Title: YBX3 (Y-box binding protein 3) in Chlorocebus sabaeus

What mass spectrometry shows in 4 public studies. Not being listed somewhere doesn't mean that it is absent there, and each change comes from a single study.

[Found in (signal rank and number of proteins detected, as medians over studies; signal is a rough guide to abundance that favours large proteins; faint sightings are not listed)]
COS-7 cells | rank 720 of 7900 (1 study)
Vero E6 cells (Chlorocebus sabaeus with Severe acute respiratory syndrome coronavirus 2) | rank 1600 of 4400 (3 studies, 640 to 2000)
Vero E6 cells | rank 2000 of 5100 (2 studies, 1900 to 2100)